Macaca mulatta MPO – Myeloperoxidase

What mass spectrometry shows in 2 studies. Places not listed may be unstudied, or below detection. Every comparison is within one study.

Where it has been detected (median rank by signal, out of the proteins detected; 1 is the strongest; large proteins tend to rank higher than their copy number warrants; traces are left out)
lung — #260 of 6200 (1 study)
spleen — #310 of 6400 (1 study)
thymus — #790 of 6800 (1 study)
femoral vein — #770 of 3300 (1 study)
seminal plasma — #760 of 1600 (1 study)
femoral artery — #1800 of 3500 (1 study)
pituitary gland — #2900 of 7200 (1 study)
liver — #2400 of 4900 (1 study)
stomach — #3500 of 6600 (1 study)
skin of back — #3200 of 5300 (1 study)
cecum — #3600 of 6500 (1 study)
thyroid gland — #3400 of 5000 (1 study)
adrenal gland — #4300 of 7100 (1 study)